# Cleavage and polyadenylation specificity factor subunit 6 (Cpsf6), Rattus norvegicus [D3ZPL1]

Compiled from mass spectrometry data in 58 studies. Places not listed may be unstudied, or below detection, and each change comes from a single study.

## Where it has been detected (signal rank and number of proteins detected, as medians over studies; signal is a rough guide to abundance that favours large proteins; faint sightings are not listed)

• bone marrow mesenchymal stromal cells	#480 of 7300 (1 study)
• heart primordium	#610 of 7200 (1 study)
• thymus	#510 of 3800 (1 study)
• primitive heart tube	#810 of 7100 (1 study)
• oligodendrocyte precursor cells	#690 of 3400 (1 study)
• INS-1E cells	#980 of 6300 (2 studies)
• INS-1 cells	#910 of 5000 (1 study)
• R28 cells	#870 of 4200 (1 study)
• atrial cardiomyocytes	#960 of 4400 (1 study)
• astrocytes	#930 of 3700 (1 study)
• lung	#1400 of 7600 (2 studies, 1100 to 1700)
• NR8383 cells	#1400 of 6000 (1 study)
• RCS cells	#1100 of 3400 (1 study)
• cortical neurons	#1100 of 3300 (2 studies, 820 to 1400)
• testis	#1300 of 4400 (2 studies, 1000 to 1600)
• cultured neuronal cells	#1800 of 6300 (1 study)
• cardiomyocytes	#1400 of 4000 (3 studies, 1100 to 1800)
• submandibular gland	#1600 of 4700 (1 study)
• neurointermediate lobe of pituitary	#2000 of 7400 (2 studies, 2000 to 2100)
• PC12 cells	#1500 of 3700 (2 studies, 1400 to 1600)
• kidney	#1900 of 6200 (4 studies, 1400 to 3100)
• ovary	#1300 of 2400 (1 study)
• brain	#2100 of 6100 (2 studies, 1800 to 2400)
• glomerulus	#2100 of 6200 (1 study)
• biotube graft	#1100 of 1600 (1 study)
• skeletal muscle	#1600 of 3400 (1 study)
• prostate	#1700 of 3900 (1 study)
• kidney tubules	#2200 of 5900 (1 study)
• right atrium	#2200 of 5700 (1 study)
• medial amygdala	#2000 of 4500 (1 study)
• liver	#1900 of 4100 (5 studies, 1400 to 2300)
• left atrium	#2300 of 5600 (1 study)
• hippocampus	#2400 of 5600 (5 studies, 2100 to 2900)
• medial prefrontal cortex	#2200 of 4500 (1 study)
• frontal cortex	#2500 of 5800 (2 studies, 1600 to 3400)
• spinal cord	#2800 of 6700 (2 studies, 1800 to 3900)
• cardiac fibroblasts	#1800 of 2800 (1 study)
• right ventricle	#2500 of 5300 (1 study)
• heart	#2700 of 5500 (4 studies, 2200 to 2900)
• left ventricle	#2700 of 5400 (1 study)
• cerebral cortex	#2400 of 3900 (1 study)
• heart left ventricle	#2400 of 3900 (1 study)
• nucleus accumbens	#2900 of 5900 (2 studies, 2800 to 3100)
• trigeminal ganglion	#2700 of 4800 (1 study)
• Sertoli cells	#3000 of 4400 (1 study)
• cerebellum molecular layer	#3500 of 5100 (1 study)

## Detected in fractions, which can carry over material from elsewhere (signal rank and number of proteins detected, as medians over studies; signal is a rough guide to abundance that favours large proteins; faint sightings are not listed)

• INS-1E cells, nucleus	#240 of 9300 (1 study)
• forebrain, nucleus	#140 of 850 (1 study)
• INS-1E cells, membranes	#690 of 9300 (1 study)

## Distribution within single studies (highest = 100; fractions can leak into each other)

• testis 100, lung 91, kidney 75, skeletal muscle 50
• fractions of INS-1E cells: nucleus 100, membranes 18, whole 12, cytoplasm 1

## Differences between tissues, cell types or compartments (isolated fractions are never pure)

• Rattus norvegicus | cardiac fibroblasts vs cardiomyocytes | 1.8× lower (n=3)
• Rattus norvegicus INS-1E cells | cytoplasm vs total lysate | 14× lower (n=3)
• Rattus norvegicus INS-1E cells | nucleus vs total lysate | 7.7× higher (n=3)